# Sus scrofa MTHFD2 – methenyltetrahydrofolate cyclohydrolase [ENSSSCP00000008849.4]

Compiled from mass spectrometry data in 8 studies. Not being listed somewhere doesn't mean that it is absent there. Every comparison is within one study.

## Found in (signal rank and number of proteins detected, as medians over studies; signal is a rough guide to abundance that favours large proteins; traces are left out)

- oocytes; #330 of 1700 (1 study)
- anterior pituitary cells; #860 of 6400 (1 study)
- pancreatic ductal organoids; #1800 of 8300 (1 study)
- pancreas; #1600 of 6500 (2 studies, 1400 to 1800)
- IPEC-J2 cells; #1000 of 2000 (1 study)
- IPEC-J2 cells (Sus scrofa with Salmonella enterica); #1100 of 2100 (1 study)
- longissimus dorsi muscle; #2400 of 5100 (1 study)
- endometrium; #3500 of 5100 (1 study)

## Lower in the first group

- 6 months vs 0 months old, large-body Lijiang pigs [longissimus dorsi muscle of large-body Lijiang pigs]: quantified only in large 0 mo (n=3)
- 6 months vs 0 months old, small-body Lijiang pigs [longissimus dorsi muscle of small-body Lijiang pigs]: quantified only in small 0 mo (n=3)